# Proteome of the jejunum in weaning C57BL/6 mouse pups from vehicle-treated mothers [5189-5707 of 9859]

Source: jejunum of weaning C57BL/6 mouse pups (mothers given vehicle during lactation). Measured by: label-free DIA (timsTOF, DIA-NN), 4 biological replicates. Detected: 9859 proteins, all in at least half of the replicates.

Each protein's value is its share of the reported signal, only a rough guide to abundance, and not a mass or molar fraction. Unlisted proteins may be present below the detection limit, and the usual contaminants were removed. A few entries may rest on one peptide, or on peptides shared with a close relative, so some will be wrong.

Gene name	Accession	Amount (ppm)	Found in
Tmem106a	Q8VC04	19	4/4
Dmtn	Q9WV69	19	4/4
Mlx	O08609	19	4/4
Dynll2	Q9D0M5	19	4/4
Tmem209	Q8BRG8	19	4/4
Ctdsp1	P58466	19	4/4
Taf5	Q8C092	19	4/4
Tmf1	B9EKI3	19	4/4
Serpina3n	Q91WP6	19	4/4
Irf9	Q61179	19	4/4
Zwilch	Q8R060	19	4/4
Cwc25	Q9DBF7	18	4/4
Phc2	Q9QWH1	18	4/4
Ptpn9	O35239	18	4/4
Marchf6	Q6ZQ89	18	4/4
Dpp8	Q80YA7	18	4/4
Moxd1	Q9CXI3	18	4/4
Uck2	Q99PM9	18	4/4
Mtmr1	Q9Z2C4	18	4/4
Med10	Q9CXU0	18	4/4
Rftn1	Q6A0D4	18	4/4
Peak1	Q69Z38	18	4/4
Rasa1	E9PYG6	18	4/4
Fam210a	Q8BGY7	18	4/4
Rnf113a2	Q14B01	18	4/4
Trmu	Q9DAT5	18	4/4
Ptcd1	Q8C2E4	18	4/4
Nagpa	Q8BJ48	18	4/4
Syf2	Q9D198	18	4/4
Prss32	E9Q409	18	4/4
Dmxl1	Q6PNC0	18	4/4
Usp48	Q3V0C5	18	4/4
Ddx24	Q9ESV0	18	4/4
Nlrx1	Q3TL44	18	4/4
Fxn	O35943	18	4/4
Pi4kb	Q8BKC8	18	4/4
Cnih4	Q9CX13	18	4/4
Ftsj3	Q9DBE9	18	4/4
Polr1f	Q78WZ7	18	4/4
Wipf1	Q8K1I7	18	4/4
Rreb1	Q3UH06	18	4/4
Noa1	Q9JJG9	18	4/4
Mon1a	Q6PDG8	18	4/4
Zc3h7a	E9PWW6	18	4/4
Dgkd	E9PUQ8	18	4/4
Prkg1	P0C605	18	4/4
Tanc1	Q0VGY8	18	4/4
Asrgl1	Q8C0M9	18	4/4
Dqx1	Q924H9	18	4/4
Gpc4	P51655	18	4/4
Arhgef11	Q68FM7	18	4/4
Wdr75	Q3U821	18	4/4
Lrch3	Q8BVU0	18	4/4
Thbs1	P35441	18	4/4
Rab24	P35290	18	4/4
Pecr	Q99MZ7	18	4/4
Rab3a	P63011	18	4/4
Eral1	Q9CZU4	18	4/4
Hmg20a	Q9DC33	18	4/4
Spout1	Q3UHX9	18	4/4
Smarcad1	Q04692	18	4/4
Tns2	Q8CGB6	18	4/4
Elp5	Q99L85	18	4/4
Elmo2	Q8BHL5	18	4/4
Rabgap1l	A6H6A9	18	4/4
Smg1	Q8BKX6	18	4/4
Myd88	P22366	18	4/4
Icoslg	Q9JHJ8	18	4/4
Pik3r4	Q8VD65	18	4/4
Cpe	Q00493	18	4/4
Ears2	Q9CXJ1	18	4/4
Sqstm1	Q64337	18	4/4
Mrpl20	Q9CQL4	18	4/4
Mrc2	Q64449	18	4/4
Vps16	Q920Q4	18	4/4
Suco	Q8C341	18	4/4
Cideb	O70303	18	4/4
Rps6kb1	Q8BSK8	18	4/4
Qtrt2	B8ZXI1	18	4/4
Eif1ad	Q3THJ3	18	4/4
Rfx1	P48377	18	4/4
Tusc3	Q8BTV1	18	4/4
Abhd3	Q91ZH7	18	4/4
Uevld	Q3U1V6	18	4/4
Nsmce1	Q9D720	18	4/4
Jakmip1	Q8BVL9	18	4/4
Tatdn1	Q6P8M1	18	4/4
Selenoo	Q9DBC0	18	4/4
Fbxo7	Q3U7U3	18	4/4
Plekhb2	Q9QZC7	18	4/4
Plk1	Q07832	18	4/4
Ppbp	Q9EQI5	18	4/4
Vamp7	P70280	18	4/4
Ccdc167	Q9D162	18	4/4
Ints10	Q8K2A7	18	4/4
Rasa3	Q60790	18	4/4
Acyp2	P56375	18	4/4
Rusf1	Q91W34	18	4/4
Dgat2	Q9DCV3	18	4/4
Tspan14	Q8QZY6	18	4/4
Washc1	Q8VDD8	18	4/4
Dennd4b	Q3U1Y4	18	3/4
Gap43	P06837	18	4/4
Smg8	Q8VE18	18	4/4
Arl6ip6	Q8BH07	18	4/4
Stim2	P83093	18	4/4
Abi3	Q8BYZ1	18	4/4
Wwox	Q91WL8	18	4/4
Itsn1	Q9Z0R4	18	4/4
Sorcs2	Q9EPR5	18	4/4
Ccdc91	Q9D8L5	18	4/4
Dgkq	Q6P5E8	18	4/4
Tex30	Q3TUU5	18	4/4
Ubl3	Q9Z2M6	18	4/4
Bud23	Q9CY21	18	4/4
Eef2k	O08796	18	4/4
Znf706	Q9D115	18	4/4
Mfap5	Q9QZJ6	18	4/4
Avl9	Q80U56	18	4/4
Mcfd2	Q8K5B2	18	4/4
Polr3k	Q9CQZ7	18	4/4
Anapc2	Q8BZQ7	18	4/4
Saraf	Q8R3Q0	18	4/4
Mib1	Q80SY4	18	4/4
Efnb1	P52795	18	4/4
Sp1	O89090	18	4/4
Synj1	Q8CHC4	18	4/4
Rrp1b	Q91YK2	18	4/4
Ptprj	Q64455	18	4/4
Prdm16	A2A935	18	4/4
Baz2b	A2AUY4	18	4/4
Atp6ap2	Q9CYN9	18	4/4
Thap11	Q9JJD0	18	4/4
Bloc1s2	Q9CWG9	18	4/4
Wdr55	Q9CX97	18	4/4
Arhgef17	Q80U35	18	4/4
B3galt4	Q9Z0F0	18	4/4
Galnt3	P70419	18	4/4
Fmo4	Q8VHG0	18	4/4
Gabarapl1	Q8R3R8	18	4/4
Med8	Q9D7W5	18	4/4
Abi3bp	A0A338P6S8	18	4/4
Sft2d2	Q8VD57	18	4/4
Fbxo42	Q6PDJ6	17	4/4
Grk6	O70293	17	4/4
Xaf1	Q5NBU8	17	4/4
Terf2	O35144	17	4/4
Zyg11b	Q3UFS0	17	4/4
Retreg3	Q9CQV4	17	4/4
Sigirr	Q9JLZ8	17	4/4
Lsamp	Q8BLK3	17	4/4
Nol7	Q9D7Z3	17	4/4
Scamp4	Q9JKV5	17	4/4
Khdrbs3	Q9R226	17	4/4
Magi3	Q9EQJ9	17	4/4
Tm2d2	Q8R0I4	17	4/4
Calcrl	Q9R1W5	17	4/4
Pank1	Q8K4K6	17	4/4
Trim32	Q8CH72	17	4/4
Spast	Q9QYY8	17	4/4
Arl15	Q8BGR6	17	4/4
Camk1	Q91YS8	17	4/4
Tlk1	Q8C0V0	17	4/4
Cmc1	Q9CPZ8	17	4/4
Leng9	Q8BTN6	17	4/4
Eef1akmt4	P0DPE0	17	4/4
Ei24	Q61070	17	4/4
Triqk	B2B9E1	17	4/4
Pkp4	Q68FH0	17	4/4
Serpina3m	Q03734	17	4/4
Slc23a2	Q9EPR4	17	4/4
Snap25	P60879	17	4/4
Tmem68	Q9D850	17	4/4
Rybp	Q8CCI5	17	4/4
Dennd2d	Q91VV4	17	4/4
Ddx28	Q9CWT6	17	4/4
Ccdc86	Q9JJ89	17	4/4
Trim21	Q62191	17	4/4
Rwdd1	Q9CQK7	17	4/4
Aars2	Q14CH7	17	4/4
Man1a2	P39098	17	4/4
Atg16l1	Q8C0J2	17	4/4
Vps37c	Q8R105	17	4/4
Rcsd1	Q3UZA1	17	4/4
Nek7	Q9ES74	17	4/4
Diaph2	O70566	17	4/4
Cdk7	Q03147	17	4/4
Rpf1	Q7TND5	17	4/4
Xpnpep2	B1AVD1	17	4/4
Rnf185	Q91YT2	17	4/4
Gemin4	Q6P6L6	17	4/4
Slc35e1	Q8CD26	17	4/4
Tigar	Q8BZA9	17	4/4
Fgd4	Q91ZT5	17	4/4
Ankib1	Q6ZPS6	17	4/4
Sra1	Q80VJ2	17	4/4
S100a4	P07091	17	4/4
Nkiras2	Q9CR56	17	4/4
Arhgap26	Q6ZQ82	17	4/4
Brd7	O88665	17	4/4
Fmnl3	Q6ZPF4	17	4/4
Fat1	A0A087WRT4	17	4/4
Rcbtb1	Q6NXM2	17	4/4
Vezf1	Q5SXC4	17	4/4
Smug1	Q6P5C5	17	4/4
Pdf	S4R2K0	17	4/4
Synpo	Q8CC35	17	4/4
Trappc12	Q8K2L8	17	4/4
Alkbh6	Q8K2U2	17	4/4
Aldoart2	A6ZI47	17	4/4
Ehbp1l1	Q99MS7	17	4/4
Ighg1	P01869	17	4/4
Tipin	Q91WA1	17	4/4
Lrrc8b	Q5DU41	17	4/4
Dhx8	A2A4P0	17	4/4
Bcl2l1	Q64373	17	4/4
Crbn	Q8C7D2	17	4/4
Irf2	P23906	17	4/4
Adat2	Q6P6J0	17	4/4
Wac	Q924H7	17	4/4
Txnrd3	Q99MD6	17	4/4
Cmss1	Q9CZT6	17	4/4
Trappc5	Q9CQA1	17	4/4
Xpo6	Q924Z6	17	4/4
Znf512	Q69Z99	17	4/4
Meak7	Q8K0P3	17	4/4
Hira	Q61666	17	4/4
Foxred1	Q3TQB2	17	4/4
Raf1	Q99N57	17	4/4
Vipas39	Q8BGQ1	17	4/4
Ndufb2	Q9CPU2	17	4/4
Ikzf3	O08900	17	4/4
Nip7	Q9CXK8	17	4/4
Nmes1	Q810Q5	17	4/4
Cox16	Q9CR63	17	4/4
Pla2g6	P97819	17	4/4
Q8VE95	Q8VE95	17	4/4
Spta1	P08032	17	4/4
Chd1	P40201	17	4/4
Mtfr1l	Q9CWE0	17	4/4
Mrc1	Q61830	17	4/4
Nmnat3	Q99JR6	17	4/4
Fdx2	Q9CPW2	17	4/4
Dmac2l	Q9CRA7	17	4/4
Txndc15	Q6P6J9	17	4/4
Inpp5a	Q7TNC9	17	4/4
Ncf4	P97369	17	4/4
Tmem41a	Q9D8U2	17	4/4
Ankzf1	Q80UU1	17	4/4
Col28a1	Q2UY11	17	3/4
Polr1a	O35134	17	4/4
Ensa	P60840	17	4/4
Rxra	P28700	17	4/4
Dock4	P59764	17	4/4
F8a1	Q00558	17	4/4
Pygl	Q9ET01	17	4/4
Lrrc20	Q8CI70	17	4/4
Zfyve16	Q80U44	17	4/4
P20040	P20040	17	4/4
Ptpn18	Q61152	17	4/4
Isg20l2	Q3U1G5	17	4/4
Nfkb2	Q9WTK5	17	4/4
Hck	P08103	17	4/4
Tmem65	Q4VAE3	17	4/4
Tacc1	Q6Y685	17	4/4
Gucy1a2	F8VQK3	17	4/4
Ppp1r10	Q80W00	17	4/4
Rdh10	Q8VCH7	17	4/4
Pgghg	Q8BP56	17	4/4
Sipa1l3	G3X9J0	17	4/4
Tonsl	Q6NZL6	17	4/4
Nsmce2	Q91VT1	17	4/4
Spen	Q62504	17	4/4
Cebpzos	Q8BTE5	17	4/4
Snta1	Q61234	17	4/4
Gchfr	P99025	17	4/4
2410002F23Rik	Q3TE80	17	4/4
Magee2	Q52KG3	17	3/4
Fez2	Q6TYB5	17	4/4
Utp11	Q9CZJ1	17	4/4
Rnf128	Q9D304	17	4/4
Ncam2	O35136	17	4/4
Dolpp1	Q9JMF7	17	4/4
Myo9b	Q9QY06	17	4/4
Sfxn2	Q925N2	17	4/4
Rnf2	Q9CQJ4	17	4/4
Pgap1	Q3UUQ7	17	4/4
Kin	Q8K339	17	4/4
Yrdc	Q3U5F4	17	4/4
Myo3b	Q1EG27	17	4/4
Aspg	A0JNU3	17	4/4
Zfp36l2	P23949	17	4/4
Pi4k2a	Q2TBE6	17	4/4
Ints8	Q80V86	17	4/4
Ctdnep1	Q3TP92	17	4/4
Gorasp1	Q91X51	17	4/4
Sp3	O70494	17	4/4
Ncor1	Q60974	17	4/4
Procr	Q64695	17	4/4
Ggps1	Q9WTN0	17	4/4
Rbks	Q8R1Q9	17	4/4
Pde4d	Q01063	17	4/4
Slc11a2	P49282	17	4/4
Cfhr4	E9Q8B5	17	4/4
Cryab	P23927	17	4/4
H2ac20/Hist2h2aa1	Q64523	17	4/4
Epb41l4b	Q9JMC8	17	4/4
Angel2	Q8K1C0	17	4/4
Mtmr6	Q8VE11	17	4/4
Gins3	Q9CY94	17	4/4
Cpm	Q80V42	17	4/4
Cdc42ep5	Q9Z0X0	17	4/4
Phlpp2	Q8BXA7	17	4/4
Utp23	Q9CX11	16	4/4
Srbd1	Q497V5	16	4/4
Vps41	Q5KU39	16	4/4
Lman2l	P59481	16	4/4
Efr3a	Q8BG67	16	4/4
Nmnat1	Q9EPA7	16	4/4
Psmd10	Q9Z2X2	16	4/4
Aftph	Q80WT5	16	4/4
Magi1	Q6RHR9	16	4/4
Cxxc1	Q9CWW7	16	4/4
Csnk1g1	Q8BTH8	16	3/4
Arhgef6	Q8K4I3	16	4/4
Brd8	Q8R3B7	16	4/4
Mthfsl	L7N466	16	4/4
Zmat2	Q9CPW7	16	4/4
Ncf1	Q09014	16	4/4
Qrich1	Q3UA37	16	4/4
Pacsin1	Q61644	16	4/4
Cpne2	P59108	16	4/4
Degs1	O09005	16	4/4
Polr2k	Q63871	16	4/4
Mzb1	Q9D8I1	16	4/4
Adck5	Q80V03	16	4/4
Vps13a	Q5H8C4	16	4/4
Rexo4	Q6PAQ4	16	4/4
Tmem177	Q8BPE4	16	4/4
Nectin1	Q9JKF6	16	4/4
Wipi2	Q80W47	16	4/4
Ankrd28	Q505D1	16	4/4
Cnot4	Q8BT14	16	4/4
Atp4a	Q64436	16	4/4
Enpp5	Q9EQG7	16	4/4
Ncapg2	Q6DFV1	16	4/4
Exoc6	Q8R313	16	4/4
Ythdc2	B2RR83	16	4/4
Hdhd5	Q91WM2	16	4/4
Letmd1	Q924L1	16	4/4
Kat5	Q8CHK4	16	4/4
Xpnpep3	B7ZMP1	16	4/4
Ercc2	O08811	16	4/4
Ngfr	Q9Z0W1	16	3/4
Shank3	Q4ACU6	16	4/4
Homer3	Q99JP6	16	4/4
Q80WR5	Q80WR5	16	4/4
Atad2	Q8CDM1	16	4/4
Itga4	Q00651	16	4/4
Myl6b	Q8CI43	16	4/4
Phf3	B2RQG2	16	4/4
Tmem176b	Q9R1Q6	16	4/4
Pcdh7	A2RS43	16	4/4
Sestd1	Q80UK0	16	4/4
Rsf1	E9PWW9	16	4/4
Fer	P70451	16	4/4
Dcaf13	Q6PAC3	16	4/4
Selenoh	Q3UQA7	16	4/4
Ebp	P70245	16	4/4
Kif5c	P28738	16	4/4
Man1b1	A2AJ15	16	4/4
Taok1	Q5F2E8	16	4/4
Gins1	Q9CZ15	16	4/4
Phf23	Q8BSN5	16	4/4
Pdss1	Q33DR2	16	4/4
Ctsl	P06797	16	4/4
Spats2	Q8K1N4	16	4/4
Melk	Q61846	16	4/4
Lrg1	Q91XL1	16	4/4
Polr1g	Q76KJ5	16	4/4
Il16	O54824	16	4/4
Tbc1d17	Q8BYH7	16	4/4
Hdac3	O88895	16	4/4
Ctdspl2	Q8BG15	16	4/4
Nme4	Q9WV84	16	4/4
Mob3b	Q8VE04	16	4/4
Rbm34	Q8C5L7	16	4/4
Ca8	P28651	16	4/4
Pnliprp1	Q5BKQ4	16	4/4
C2cd5	Q7TPS5	16	4/4
Mst1r	Q62190	16	4/4
Derl2	Q8BNI4	16	4/4
Ntpcr	Q9CQA9	16	4/4
Zc3h13	E9Q784	16	4/4
Tacc2	Q9JJG0	16	4/4
Setd1a	E9PYH6	16	4/4
Hif1an	Q8BLR9	16	4/4
Agap1	Q8BXK8	16	4/4
Msi1	Q61474	16	4/4
Ubxn4	Q8VCH8	16	4/4
Cdc37l1	Q9CZP7	16	4/4
Poglut1	Q8BYB9	16	4/4
Pofut2	Q8VHI3	16	4/4
Cracd	Q5PR69	16	4/4
Caap1	Q8VDY9	16	4/4
Dstyk	Q6XUX1	16	4/4
Clec3b	P43025	16	4/4
Pou2f1	P25425	16	4/4
Erbb3	Q61526	16	4/4
Fbxl15	Q91W61	16	4/4
Alg9	Q8VDI9	16	4/4
Antxr2	Q6DFX2	16	4/4
Akap10	O88845	16	4/4
Arb2a	Q3TNH5	16	4/4
Kif15	Q6P9L6	16	4/4
Cenpe	Q6RT24	16	4/4
Klhl22	Q99JN2	16	4/4
Phf24	Q80TL4	16	4/4
Nop53	Q8BK35	16	4/4
Ube2j2	Q6P073	16	4/4
Desi1	Q9CQT7	16	4/4
Pakap	O54931	16	4/4
Klf3	Q60980	16	4/4
Mkrn2os	D3Z393	16	4/4
Ngef	Q8CHT1	16	4/4
Pea15	Q62048	16	4/4
Phldb1	Q6PDH0	16	4/4
Osbpl1a	Q91XL9	16	4/4
Thada	A8C756	16	4/4
Trir	Q9D735	16	4/4
Aurkb	O70126	16	4/4
Fam76a	Q922G2	16	4/4
Sh3kbp1	Q8R550	16	4/4
Kalrn	A2CG49	16	4/4
Spon1	Q8VCC9	16	4/4
Fndc3b	Q6NWW9	16	4/4
Mrfap1	Q9CQL7	16	4/4
Zfp747	Q8BHM7	16	4/4
Iqsec1	Q8R0S2	16	4/4
Exoc6b	A6H5Z3	16	4/4
Znf598	Q80YR4	16	4/4
Nop9	Q8BMC4	16	4/4
Phf2	Q9WTU0	16	4/4
Steep1	Q8VDP2	16	4/4
Pcsk1	P63239	16	4/4
Ppp1r9a	Q7TN74	16	4/4
Ms4a10	Q99N03	16	4/4
Plxna1	P70206	16	4/4
Pdlim4	P70271	16	4/4
Fyttd1	Q91Z49	16	4/4
Nubpl	Q9CWD8	16	4/4
Pln	P61014	16	4/4
Fv4	P11370	16	4/4
Plcl2	Q8K394	16	4/4
Cmip	Q9D486	16	4/4
Gtpbp8	Q9CY28	16	4/4
Dhdh	Q9DBB8	16	4/4
Wdr37	Q8CBE3	16	4/4
Gbp1	Q01514	16	4/4
Borcs5	Q9D920	16	4/4
Pla2g1b	Q9Z0Y2	16	4/4
Kcnma1	Q08460	16	4/4
Nudcd3	Q8R1N4	16	4/4
Cdk6	Q64261	16	4/4
Ltv1	Q6NSQ7	16	4/4
Pex3	Q9QXY9	16	4/4
Ceacam20	Q9D2Z1	16	4/4
Q9CWU4	Q9CWU4	16	4/4
Sh3yl1	O08641	16	4/4
Pde6d	O55057	16	4/4
Q6PIU9	Q6PIU9	16	4/4
Dguok	Q9QX60	16	4/4
Scn7a	B1AYL1	16	4/4
Brat1	Q8C3R1	16	4/4
Nadk	P58058	16	4/4
Mcrip2	Q9CQB2	16	4/4
Ccdc141	E9Q8Q6	16	4/4
Bcap29	Q61334	16	4/4
Pdgfra	P26618	16	4/4
Trappc2l	Q9JME7	16	4/4
Ccdc9	Q8VC31	16	4/4
Gal	P47212	16	4/4
Itpka	Q8R071	15	4/4
Prmt7	Q922X9	15	4/4
Ubr3	Q5U430	15	4/4
Sidt2	Q8CIF6	15	4/4
Palm	Q9Z0P4	15	4/4
Fmc1	Q9CR13	15	4/4
Reep3	Q99KK1	15	4/4
Rprd2	Q6NXI6	15	4/4
Mff	Q6PCP5	15	4/4
Cnot7	Q60809	15	4/4
Pol	P11369	15	3/4
Ppp1r14d	Q7TT52	15	4/4
Ca1	P13634	15	4/4
Med14	A2ABV5	15	4/4
Apba3	O88888	15	4/4
Ces1d	Q8VCT4	15	4/4
Rbp4	Q00724	15	4/4
Vps37b	Q8R0J7	15	4/4
Il33	Q8BVZ5	15	4/4
Dnajc25	A2ALW5	15	4/4
Rnf25	Q9QZR0	15	4/4
Hmox1	P14901	15	4/4
Eloa	Q8CB77	15	4/4
Zfyve1	Q810J8	15	4/4
Pheta1	Q8BH49	15	4/4
Tle1	Q62440	15	4/4
Acp3	Q8CE08	15	4/4
Pdp1	Q3UV70	15	4/4
Ramac	Q9CQY2	15	4/4
Lats1	Q8BYR2	15	4/4
Cog6	Q8R3I3	15	4/4
Tbrg1	Q3UB74	15	4/4
Tsc2	Q61037	15	4/4
Rbm38	Q62176	15	4/4
Tpcn1	Q9EQJ0	15	4/4
Tssc4	Q9JHE7	15	4/4
Ttc39b	Q8BYY4	15	4/4